Chlamydomonas reinhardtii ARL3 – ADP-ribosylation factor-like protein 3

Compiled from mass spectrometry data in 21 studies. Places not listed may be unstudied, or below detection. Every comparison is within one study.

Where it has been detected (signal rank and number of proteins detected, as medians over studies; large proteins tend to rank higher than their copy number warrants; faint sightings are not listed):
cultured cells  no. 490 of 2400 (20 studies, middle half 400 to 600)

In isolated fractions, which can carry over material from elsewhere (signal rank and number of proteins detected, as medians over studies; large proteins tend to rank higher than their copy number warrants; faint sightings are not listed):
flagella, membrane and matrix  no. 84 of 560 (1 study)
cilia  no. 190 of 940 (1 study)

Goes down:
0.2 M NaCl for 18 h vs time-matched control without added NaCl [cultures of Chlamydomonas reinhardtii low-starch strain CC-4325 sta1-1 grown in TAP medium]: 1.4x (n=2)